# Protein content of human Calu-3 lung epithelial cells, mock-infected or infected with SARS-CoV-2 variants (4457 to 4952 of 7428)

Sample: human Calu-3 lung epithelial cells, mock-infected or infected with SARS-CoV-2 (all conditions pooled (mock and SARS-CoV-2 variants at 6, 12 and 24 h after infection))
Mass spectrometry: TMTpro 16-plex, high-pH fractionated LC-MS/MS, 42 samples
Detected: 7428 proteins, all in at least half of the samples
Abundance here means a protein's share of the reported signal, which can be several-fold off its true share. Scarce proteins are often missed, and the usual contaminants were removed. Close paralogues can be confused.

4457. SLC30A9 [Q6PML9] — 37 ppm
4458. YIPF3 [Q9GZM5] — 37 ppm
4459. SIPA1 [Q96FS4] — 37 ppm
4460. CASP4 [P49662] — 37 ppm
4461. VMA12 [Q8N511] — 37 ppm
4462. RNF114 [Q9Y508] — 37 ppm
4463. CUL7 [Q14999] — 37 ppm
4464. SMAD3 [P84022] — 37 ppm
4465. COX20 [Q5RI15] — 37 ppm
4466. EXOSC5 [Q9NQT4] — 37 ppm
4467. ATXN1L [P0C7T5] — 37 ppm
4468. SFXN2 [Q96NB2] — 37 ppm
4469. RIOK2 [Q9BVS4] — 37 ppm
4470. GGA3 [Q9NZ52] — 37 ppm
4471. IVNS1ABP [Q9Y6Y0] — 37 ppm
4472. CYFIP2 [Q96F07] — 37 ppm
4473. PDCD4 [Q53EL6] — 37 ppm
4474. DPAGT1 [Q9H3H5] — 37 ppm
4475. AK6 [Q9Y3D8] — 37 ppm
4476. CASP10 [Q92851] — 37 ppm
4477. MIF4GD [A9UHW6] — 37 ppm
4478. TRIM38 [O00635] — 37 ppm
4479. GABPA [Q06546] — 37 ppm
4480. COPS7B [Q9H9Q2] — 37 ppm
4481. POLR2L [P62875] — 37 ppm
4482. AKAP17A [Q02040] — 37 ppm
4483. FAM83G [A6ND36] — 37 ppm
4484. HMGN3 [Q15651] — 37 ppm
4485. ATG12 [O94817] — 37 ppm
4486. BUD31 [P41223] — 37 ppm
4487. GSTT1 [P30711] — 37 ppm
4488. ALG2 [Q9H553] — 37 ppm
4489. MKRN2 [Q9H000] — 36 ppm
4490. LRIG3 [Q6UXM1] — 36 ppm
4491. GCAT [O75600] — 36 ppm
4492. MASTL [Q96GX5] — 36 ppm
4493. PI4KB [Q9UBF8] — 36 ppm
4494. FOXK2 [Q01167] — 36 ppm
4495. GABARAP [O95166] — 36 ppm
4496. C19orf53 [Q9UNZ5] — 36 ppm
4497. AP4E1 [Q9UPM8] — 36 ppm
4498. PADI2 [Q9Y2J8] — 36 ppm
4499. TMED3 [Q9Y3Q3] — 36 ppm
4500. FHIP2A [Q5W0V3] — 36 ppm
4501. FUNDC2 [Q9BWH2] — 36 ppm
4502. LRRFIP2 [Q9Y608] — 36 ppm
4503. ZNF384 [Q8TF68] — 36 ppm
4504. NFYC [Q13952] — 36 ppm
4505. MYD88 [Q99836] — 36 ppm
4506. TIMM17B [O60830] — 36 ppm
4507. RRAGA [Q7L523] — 36 ppm
4508. USE1 [Q9NZ43] — 36 ppm
4509. DNAJC16 [Q9Y2G8] — 36 ppm
4510. PRCP [P42785] — 36 ppm
4511. SIRT1 [Q96EB6] — 36 ppm
4512. MARS2 [Q96GW9] — 36 ppm
4513. PARVB [Q9HBI1] — 36 ppm
4514. CAMK4 [Q16566] — 36 ppm
4515. NDRG1 [Q92597] — 36 ppm
4516. LRRC41 [Q15345] — 36 ppm
4517. GDAP2 [Q9NXN4] — 36 ppm
4518. BDH1 [Q02338] — 36 ppm
4519. SMYD2 [Q9NRG4] — 36 ppm
4520. H3-3A [P84243] — 36 ppm
4521. COG8 [Q96MW5] — 36 ppm
4522. RSRC2 [Q7L4I2] — 36 ppm
4523. POLR1D [P0DPB6] — 36 ppm
4524. FAR2 [Q96K12] — 36 ppm
4525. CDC37L1 [Q7L3B6] — 36 ppm
4526. RSL24D1 [Q9UHA3] — 36 ppm
4527. ALKBH5 [Q6P6C2] — 36 ppm
4528. TUBGCP3 [Q96CW5] — 35 ppm
4529. NHP2 [Q9NX24] — 35 ppm
4530. MEAF6 [Q9HAF1] — 35 ppm
4531. TIMM10 [P62072] — 35 ppm
4532. URGCP [Q8TCY9] — 35 ppm
4533. RAB33B [Q9H082] — 35 ppm
4534. STK25 [O00506] — 35 ppm
4535. SEPTIN6 [Q14141] — 35 ppm
4536. SETD1A [O15047] — 35 ppm
4537. YIPF4 [Q9BSR8] — 35 ppm
4538. TTC33 [Q6PID6] — 35 ppm
4539. IRAK4 [Q9NWZ3] — 35 ppm
4540. CIC [Q96RK0] — 35 ppm
4541. SC5D [O75845] — 35 ppm
4542. NSL1 [Q96IY1] — 35 ppm
4543. ARHGAP21 [Q5T5U3] — 35 ppm
4544. RAMAC [Q9BTL3] — 35 ppm
4545. FTSJ1 [Q9UET6] — 35 ppm
4546. SAR1B [Q9Y6B6] — 35 ppm
4547. GSTCD [Q8NEC7] — 35 ppm
4548. HEBP1 [Q9NRV9] — 35 ppm
4549. ARL8A [Q96BM9] — 35 ppm
4550. PKD2 [Q13563] — 35 ppm
4551. ZFPL1 [O95159] — 35 ppm
4552. HTRA2 [O43464] — 35 ppm
4553. GNG12 [Q9UBI6] — 35 ppm
4554. NKAP [Q8N5F7] — 35 ppm
4555. MAPK8 [P45983] — 35 ppm
4556. NOM1 [Q5C9Z4] — 35 ppm
4557. TMEM209 [Q96SK2] — 35 ppm
4558. PARL [Q9H300] — 35 ppm
4559. TAF9 [Q16594] — 35 ppm
4560. BRCC3 [P46736] — 35 ppm
4561. FRAS1 [Q86XX4] — 35 ppm
4562. LAMTOR2 [Q9Y2Q5] — 35 ppm
4563. ALG6 [Q9Y672] — 35 ppm
4564. C1D [Q13901] — 35 ppm
4565. GGA2 [Q9UJY4] — 35 ppm
4566. MGME1 [Q9BQP7] — 35 ppm
4567. FA2H [Q7L5A8] — 35 ppm
4568. DNTTIP1 [Q9H147] — 35 ppm
4569. TAF6L [Q9Y6J9] — 35 ppm
4570. INTS4 [Q96HW7] — 35 ppm
4571. PMS1 [P54277] — 35 ppm
4572. HMG20A [Q9NP66] — 35 ppm
4573. NUDT16L1 [Q9BRJ7] — 35 ppm
4574. YEATS4 [O95619] — 35 ppm
4575. DHRS11 [Q6UWP2] — 35 ppm
4576. CHAF1B [Q13112] — 35 ppm
4577. AIF1L [Q9BQI0] — 35 ppm
4578. HUS1 [O60921] — 35 ppm
4579. GNA12 [Q03113] — 35 ppm
4580. POMK [Q9H5K3] — 35 ppm
4581. SETD2 [Q9BYW2] — 35 ppm
4582. SEC11C [Q9BY50] — 35 ppm
4583. TMEM33 [P57088] — 34 ppm
4584. RBFOX2 [O43251] — 34 ppm
4585. NTMT1 [Q9BV86] — 34 ppm
4586. TDG [Q13569] — 34 ppm
4587. PIGA [P37287] — 34 ppm
4588. UBA7 [P41226] — 34 ppm
4589. SERPINE2 [P07093] — 34 ppm
4590. MTERF4 [Q7Z6M4] — 34 ppm
4591. XPC [Q01831] — 34 ppm
4592. TANC2 [Q9HCD6] — 34 ppm
4593. FAM234A [Q9H0X4] — 34 ppm
4594. NRBF2 [Q96F24] — 34 ppm
4595. TGFBRAP1 [Q8WUH2] — 34 ppm
4596. MRPL43 [Q8N983] — 34 ppm
4597. PDLIM2 [Q96JY6] — 34 ppm
4598. TIMM9 [Q9Y5J7] — 34 ppm
4599. CNOT4 [O95628] — 34 ppm
4600. GPATCH1 [Q9BRR8] — 34 ppm
4601. SSR3 [Q9UNL2] — 34 ppm
4602. AFG2B [Q9BVQ7] — 34 ppm
4603. POLA1 [P09884] — 34 ppm
4604. PLEKHG2 [Q9H7P9] — 34 ppm
4605. OARD1 [Q9Y530] — 34 ppm
4606. C7orf25 [Q9BPX7] — 34 ppm
4607. ZNF687 [Q8N1G0] — 34 ppm
4608. ARIH2 [O95376] — 34 ppm
4609. MINK1 [Q8N4C8] — 34 ppm
4610. COMMD9 [Q9P000] — 34 ppm
4611. SH3YL1 [Q96HL8] — 34 ppm
4612. RIOX2 [Q8IUF8] — 34 ppm
4613. NR2F2 [P24468] — 34 ppm
4614. KCT2 [Q8NC54] — 34 ppm
4615. PHLDB1 [Q86UU1] — 34 ppm
4616. C15orf40 [Q8WUR7] — 34 ppm
4617. SCARB1 [Q8WTV0] — 34 ppm
4618. TAF6 [P49848] — 34 ppm
4619. TIA1 [P31483] — 34 ppm
4620. RAP1A [P62834] — 34 ppm
4621. ZNF830 [Q96NB3] — 34 ppm
4622. UBXN6 [Q9BZV1] — 34 ppm
4623. KIDINS220 [Q9ULH0] — 34 ppm
4624. NCDN [Q9UBB6] — 34 ppm
4625. TRIM2 [Q9C040] — 34 ppm
4626. CMC1 [Q7Z7K0] — 34 ppm
4627. AP1S3 [Q96PC3] — 33 ppm
4628. MRPL53 [Q96EL3] — 33 ppm
4629. TBC1D22B [Q9NU19] — 33 ppm
4630. CDS1 [Q92903] — 33 ppm
4631. NOP10 [Q9NPE3] — 33 ppm
4632. CSN3 [P07498] — 33 ppm
4633. HS3ST1 [O14792] — 33 ppm
4634. CDK9 [P50750] — 33 ppm
4635. TRAPPC13 [A5PLN9] — 33 ppm
4636. SCAI [Q8N9R8] — 33 ppm
4637. TRADD [Q15628] — 33 ppm
4638. KCNN4 [O15554] — 33 ppm
4639. MEPCE [Q7L2J0] — 33 ppm
4640. TRMT112 [Q9UI30] — 33 ppm
4641. DCUN1D5 [Q9BTE7] — 33 ppm
4642. MSL1 [Q68DK7] — 33 ppm
4643. MAGED1 [Q9Y5V3] — 33 ppm
4644. MPG [P29372] — 33 ppm
4645. RIPOR1 [Q6ZS17] — 33 ppm
4646. SPATS2 [Q86XZ4] — 33 ppm
4647. SYNJ2BP [P57105] — 33 ppm
4648. SUDS3 [Q9H7L9] — 33 ppm
4649. TOMM20 [Q15388] — 33 ppm
4650. CHAC2 [Q8WUX2] — 33 ppm
4651. DHRS3 [O75911] — 33 ppm
4652. WDR13 [Q9H1Z4] — 33 ppm
4653. CASKIN2 [Q8WXE0] — 33 ppm
4654. IFT81 [Q8WYA0] — 33 ppm
4655. TMEM126A [Q9H061] — 33 ppm
4656. STAP2 [Q9UGK3] — 33 ppm
4657. SLC25A17 [O43808] — 33 ppm
4658. EOGT [Q5NDL2] — 33 ppm
4659. CLDN3 [O15551] — 33 ppm
4660. GINS2 [Q9Y248] — 33 ppm
4661. ETV6 [P41212] — 33 ppm
4662. HNF1B [P35680] — 33 ppm
4663. DAXX [Q9UER7] — 33 ppm
4664. MIER1 [Q8N108] — 33 ppm
4665. BABAM2 [Q9NXR7] — 33 ppm
4666. TTC9C [Q8N5M4] — 33 ppm
4667. UGT1A10 [Q9HAW8] — 33 ppm
4668. SUMF1 [Q8NBK3] — 33 ppm
4669. CLCN7 [P51798] — 33 ppm
4670. NMNAT1 [Q9HAN9] — 33 ppm
4671. CLSTN1 [O94985] — 33 ppm
4672. MIGA1 [Q8NAN2] — 33 ppm
4673. INTS10 [Q9NVR2] — 33 ppm
4674. CHMP6 [Q96FZ7] — 33 ppm
4675. HELZ [P42694] — 33 ppm
4676. SEMA3C [Q99985] — 33 ppm
4677. CTSZ [Q9UBR2] — 33 ppm
4678. SLC35A1 [P78382] — 33 ppm
4679. HMGCLL1 [Q8TB92] — 32 ppm
4680. PAPOLG [Q9BWT3] — 32 ppm
4681. PIGU [Q9H490] — 32 ppm
4682. RPS19BP1 [Q86WX3] — 32 ppm
4683. DPH5 [Q9H2P9] — 32 ppm
4684. LEO1 [Q8WVC0] — 32 ppm
4685. RRN3 [Q9NYV6] — 32 ppm
4686. CCNL1 [Q9UK58] — 32 ppm
4687. URB2 [Q14146] — 32 ppm
4688. CRYL1 [Q9Y2S2] — 32 ppm
4689. PPM1H [Q9ULR3] — 32 ppm
4690. FSAF1 [Q8NDD1] — 32 ppm
4691. RPS6KA5 [O75582] — 32 ppm
4692. LTV1 [Q96GA3] — 32 ppm
4693. HABP4 [Q5JVS0] — 32 ppm
4694. RALGPS2 [Q86X27] — 32 ppm
4695. COBL [O75128] — 32 ppm
4696. GEMIN8 [Q9NWZ8] — 32 ppm
4697. TBC1D13 [Q9NVG8] — 32 ppm
4698. PTBP2 [Q9UKA9] — 32 ppm
4699. QSOX2 [Q6ZRP7] — 32 ppm
4700. EPG5 [Q9HCE0] — 32 ppm
4701. MTG1 [Q9BT17] — 32 ppm
4702. SDSL [Q96GA7] — 32 ppm
4703. FKBP14 [Q9NWM8] — 32 ppm
4704. ABCB10 [Q9NRK6] — 32 ppm
4705. TMEM230 [Q96A57] — 32 ppm
4706. GTF2E1 [P29083] — 32 ppm
4707. VTCN1 [Q7Z7D3] — 32 ppm
4708. PITPNM1 [O00562] — 32 ppm
4709. PLAT [P00750] — 32 ppm
4710. CACUL1 [Q86Y37] — 32 ppm
4711. SEC14L1 [Q92503] — 32 ppm
4712. RP9 [Q8TA86] — 32 ppm
4713. SLC16A1 [P53985] — 32 ppm
4714. RSRC1 [Q96IZ7] — 32 ppm
4715. C5orf24 [Q7Z6I8] — 32 ppm
4716. USP28 [Q96RU2] — 32 ppm
4717. SRPK2 [P78362] — 32 ppm
4718. UBE2S [Q16763] — 32 ppm
4719. IFT172 [Q9UG01] — 32 ppm
4720. SLC30A5 [Q8TAD4] — 32 ppm
4721. VTI1A [Q96AJ9] — 32 ppm
4722. SYTL4 [Q96C24] — 32 ppm
4723. CDC42BPA [Q5VT25] — 32 ppm
4724. F2RL1 [P55085] — 32 ppm
4725. CTIF [O43310] — 32 ppm
4726. SLC39A6 [Q13433] — 31 ppm
4727. MRPL54 [Q6P161] — 31 ppm
4728. DCP2 [Q8IU60] — 31 ppm
4729. PIH1D1 [Q9NWS0] — 31 ppm
4730. CTU2 [Q2VPK5] — 31 ppm
4731. EP300 [Q09472] — 31 ppm
4732. METTL18 [O95568] — 31 ppm
4733. DDA1 [Q9BW61] — 31 ppm
4734. RBMS1 [P29558] — 31 ppm
4735. BBX [Q8WY36] — 31 ppm
4736. EFNA5 [P52803] — 31 ppm
4737. RPAP1 [Q9BWH6] — 31 ppm
4738. TASOR2 [Q5VWN6] — 31 ppm
4739. ERICH5 [Q6P6B1] — 31 ppm
4740. MBD1 [Q9UIS9] — 31 ppm
4741. CDK5RAP1 [Q96SZ6] — 31 ppm
4742. CUSTOS [Q96C57] — 31 ppm
4743. AP1G2 [O75843] — 31 ppm
4744. GMEB1 [Q9Y692] — 31 ppm
4745. TRPV4 [Q9HBA0] — 31 ppm
4746. RABAC1 [Q9UI14] — 31 ppm
4747. CSTF2T [Q9H0L4] — 31 ppm
4748. POU2F1 [P14859] — 31 ppm
4749. PIGN [O95427] — 31 ppm
4750. ARHGAP8 [P85298] — 31 ppm
4751. TNFAIP2 [Q03169] — 31 ppm
4752. FBXO7 [Q9Y3I1] — 31 ppm
4753. MEAK7 [Q6P9B6] — 31 ppm
4754. NFKBIB [Q15653] — 31 ppm
4755. CDC20 [Q12834] — 31 ppm
4756. TIMP3 [P35625] — 31 ppm
4757. UNC93B1 [Q9H1C4] — 31 ppm
4758. TRABD [Q9H4I3] — 31 ppm
4759. HRAS [P01112] — 31 ppm
4760. RREB1 [Q92766] — 31 ppm
4761. IGF1R [P08069] — 31 ppm
4762. HAX1 [O00165] — 31 ppm
4763. CGGBP1 [Q9UFW8] — 31 ppm
4764. FDX1 [P10109] — 31 ppm
4765. MAP2K7 [O14733] — 31 ppm
4766. LSM3 [P62310] — 31 ppm
4767. KDM5C [P41229] — 31 ppm
4768. TRPC4AP [Q8TEL6] — 31 ppm
4769. SDC4 [P31431] — 31 ppm
4770. UBAC1 [Q9BSL1] — 31 ppm
4771. ATP11C [Q8NB49] — 31 ppm
4772. CDKN2C [P42773] — 31 ppm
4773. LIPH [Q8WWY8] — 31 ppm
4774. NSRP1 [Q9H0G5] — 30 ppm
4775. NFIB [O00712] — 30 ppm
4776. IREB2 [P48200] — 30 ppm
4777. HSDL1 [Q3SXM5] — 30 ppm
4778. ARSA [P15289] — 30 ppm
4779. RPL37 [P61927] — 30 ppm
4780. RYBP [Q8N488] — 30 ppm
4781. RCOR3 [Q9P2K3] — 30 ppm
4782. CFAP298 [P57076] — 30 ppm
4783. RND3 [P61587] — 30 ppm
4784. SLC37A4 [O43826] — 30 ppm
4785. ZNF512 [Q96ME7] — 30 ppm
4786. FARP1 [Q9Y4F1] — 30 ppm
4787. ANKRD22 [Q5VYY1] — 30 ppm
4788. RNASEH2B [Q5TBB1] — 30 ppm
4789. AP1S1 [P61966] — 30 ppm
4790. MYORG [Q6NSJ0] — 30 ppm
4791. UHRF1 [Q96T88] — 30 ppm
4792. KDM3A [Q9Y4C1] — 30 ppm
4793. EIF4EBP1 [Q13541] — 30 ppm
4794. MAN1A1 [P33908] — 30 ppm
4795. GPN1 [Q9HCN4] — 30 ppm
4796. GPX4 [P36969] — 30 ppm
4797. TMEM167A [Q8TBQ9] — 30 ppm
4798. DNAJA4 [Q8WW22] — 30 ppm
4799. TXN2 [Q99757] — 30 ppm
4800. DERPC [P0CG12] — 30 ppm
4801. SMIM12 [Q96EX1] — 30 ppm
4802. LLGL1 [Q15334] — 30 ppm
4803. BIN3 [Q9NQY0] — 30 ppm
4804. PRR15 [Q8IV56] — 30 ppm
4805. TSTD1 [Q8NFU3] — 30 ppm
4806. TMEM115 [Q12893] — 30 ppm
4807. RABGAP1L [Q5R372] — 30 ppm
4808. ZNF706 [Q9Y5V0] — 30 ppm
4809. ZFAND6 [Q6FIF0] — 30 ppm
4810. SVIP [Q8NHG7] — 30 ppm
4811. NPTN [Q9Y639] — 30 ppm
4812. FHL3 [Q13643] — 30 ppm
4813. CPSF4 [O95639] — 30 ppm
4814. ASRGL1 [Q7L266] — 30 ppm
4815. PAXBP1 [Q9Y5B6] — 30 ppm
4816. ABCD1 [P33897] — 30 ppm
4817. COX6B1 [P14854] — 30 ppm
4818. INTS8 [Q75QN2] — 30 ppm
4819. COQ7 [Q99807] — 30 ppm
4820. NDUFAF3 [Q9BU61] — 30 ppm
4821. ABHD5 [Q8WTS1] — 30 ppm
4822. TCN1 [P20061] — 30 ppm
4823. BUD13 [Q9BRD0] — 30 ppm
4824. TRPT1 [Q86TN4] — 30 ppm
4825. SS18 [Q15532] — 30 ppm
4826. FGF2 [P09038] — 30 ppm
4827. PRKRIP1 [Q9H875] — 30 ppm
4828. METTL14 [Q9HCE5] — 30 ppm
4829. NAA40 [Q86UY6] — 29 ppm
4830. PALM2AKAP2 [Q9Y2D5] — 29 ppm
4831. TLN2 [Q9Y4G6] — 29 ppm
4832. CDIPT [O14735] — 29 ppm
4833. WDR45 [Q9Y484] — 29 ppm
4834. PDXP [Q96GD0] — 29 ppm
4835. GPR108 [Q9NPR9] — 29 ppm
4836. AKT3 [Q9Y243] — 29 ppm
4837. UIMC1 [Q96RL1] — 29 ppm
4838. TIMELESS [Q9UNS1] — 29 ppm
4839. MRI1 [Q9BV20] — 29 ppm
4840. SDHAF4 [Q5VUM1] — 29 ppm
4841. FHIP1A [Q05DH4] — 29 ppm
4842. RBM33 [Q96EV2] — 29 ppm
4843. NDUFB1 [O75438] — 29 ppm
4844. CLN5 [O75503] — 29 ppm
4845. SCYL3 [Q8IZE3] — 29 ppm
4846. PDE6D [O43924] — 29 ppm
4847. DVL3 [Q92997] — 29 ppm
4848. SRBD1 [Q8N5C6] — 29 ppm
4849. IMPACT [Q9P2X3] — 29 ppm
4850. STX18 [Q9P2W9] — 29 ppm
4851. SMYD5 [Q6GMV2] — 29 ppm
4852. C8orf33 [Q9H7E9] — 29 ppm
4853. TMC5 [Q6UXY8] — 29 ppm
4854. CDC42EP1 [Q00587] — 29 ppm
4855. GRB10 [Q13322] — 29 ppm
4856. RRP36 [Q96EU6] — 29 ppm
4857. MYADM [Q96S97] — 29 ppm
4858. SHOC2 [Q9UQ13] — 29 ppm
4859. PTPRE [P23469] — 29 ppm
4860. TMED8 [Q6PL24] — 29 ppm
4861. DCAKD [Q8WVC6] — 29 ppm
4862. EML1 [O00423] — 29 ppm
4863. CDR2L [Q86X02] — 29 ppm
4864. TRAF6 [Q9Y4K3] — 29 ppm
4865. EIF1AD [Q8N9N8] — 29 ppm
4866. INTS12 [Q96CB8] — 29 ppm
4867. CBL [P22681] — 29 ppm
4868. PAXX [Q9BUH6] — 29 ppm
4869. C1orf50 [Q9BV19] — 29 ppm
4870. MGAT5 [Q09328] — 29 ppm
4871. CKAP2L [Q8IYA6] — 29 ppm
4872. BLOC1S1 [P78537] — 29 ppm
4873. SH3BGRL2 [Q9UJC5] — 29 ppm
4874. CDH6 [P55285] — 29 ppm
4875. CCDC85C [A6NKD9] — 29 ppm
4876. UNC13B [O14795] — 29 ppm
4877. TMX4 [Q9H1E5] — 28 ppm
4878. ASF1A [Q9Y294] — 28 ppm
4879. DCBLD2 [Q96PD2] — 28 ppm
4880. GALNT10 [Q86SR1] — 28 ppm
4881. TRMT2A [Q8IZ69] — 28 ppm
4882. ABHD2 [P08910] — 28 ppm
4883. NEXN [Q0ZGT2] — 28 ppm
4884. UXS1 [Q8NBZ7] — 28 ppm
4885. COL22A1 [Q8NFW1] — 28 ppm
4886. MARF1 [Q9Y4F3] — 28 ppm
4887. KGD4 [P82909] — 28 ppm
4888. SETDB1 [Q15047] — 28 ppm
4889. POMP [Q9Y244] — 28 ppm
4890. VGLL1 [Q99990] — 28 ppm
4891. TOR3A [Q9H497] — 28 ppm
4892. RBKS [Q9H477] — 28 ppm
4893. SUMO2 [P61956] — 28 ppm
4894. CDC6 [Q99741] — 28 ppm
4895. ATG4B [Q9Y4P1] — 28 ppm
4896. SGTB [Q96EQ0] — 28 ppm
4897. FAIM [Q9NVQ4] — 28 ppm
4898. NBDY [A0A0U1RRE5] — 28 ppm
4899. C3orf38 [Q5JPI3] — 28 ppm
4900. DCAF6 [Q58WW2] — 28 ppm
4901. CASP3 [P42574] — 28 ppm
4902. TTC9 [Q92623] — 28 ppm
4903. BSPRY [Q5W0U4] — 28 ppm
4904. ATP6V1G1 [O75348] — 28 ppm
4905. TYW3 [Q6IPR3] — 28 ppm
4906. WDR7 [Q9Y4E6] — 28 ppm
4907. S100P [P25815] — 28 ppm
4908. AMIGO2 [Q86SJ2] — 28 ppm
4909. AMFR [Q9UKV5] — 28 ppm
4910. L1RE1 [Q9UN81] — 28 ppm
4911. ZBTB38 [Q8NAP3] — 28 ppm
4912. DOCK9 [Q9BZ29] — 28 ppm
4913. GUCY1B1 [Q02153] — 28 ppm
4914. ATAD3B [Q5T9A4] — 28 ppm
4915. GRK6 [P43250] — 28 ppm
4916. SGK2 [Q9HBY8] — 28 ppm
4917. TSC2 [P49815] — 28 ppm
4918. ZMYM2 [Q9UBW7] — 28 ppm
4919. MICA [Q29983] — 28 ppm
4920. DNAJB14 [Q8TBM8] — 28 ppm
4921. HAUS2 [Q9NVX0] — 28 ppm
4922. DAPP1 [Q9UN19] — 28 ppm
4923. UVRAG [Q9P2Y5] — 28 ppm
4924. ABCC4 [O15439] — 28 ppm
4925. AURKB [Q96GD4] — 27 ppm
4926. C6orf47 [O95873] — 27 ppm
4927. SHARPIN [Q9H0F6] — 27 ppm
4928. AFAP1 [Q8N556] — 27 ppm
4929. RANBP10 [Q6VN20] — 27 ppm
4930. TMEM65 [Q6PI78] — 27 ppm
4931. AGA [P20933] — 27 ppm
4932. MLLT6 [P55198] — 27 ppm
4933. ABTB2 [Q8N961] — 27 ppm
4934. MCUR1 [Q96AQ8] — 27 ppm
4935. TGFB1 [P01137] — 27 ppm
4936. SLC30A7 [Q8NEW0] — 27 ppm
4937. GMNN [O75496] — 27 ppm
4938. INTS6 [Q9UL03] — 27 ppm
4939. OSBPL1A [Q9BXW6] — 27 ppm
4940. LLPH [Q9BRT6] — 27 ppm
4941. AGPAT2 [O15120] — 27 ppm
4942. SIRT5 [Q9NXA8] — 27 ppm
4943. TMEM181 [Q9P2C4] — 27 ppm
4944. AMMECR1 [Q9Y4X0] — 27 ppm
4945. ELF1 [P32519] — 27 ppm
4946. MED25 [Q71SY5] — 27 ppm
4947. GEMIN6 [Q8WXD5] — 27 ppm
4948. SELENOS [Q9BQE4] — 27 ppm
4949. MCUB [Q9NWR8] — 27 ppm
4950. LDAH [Q9H6V9] — 27 ppm
4951. PMS2 [P54278] — 27 ppm
4952. PHLDA2 [Q53GA4] — 27 ppm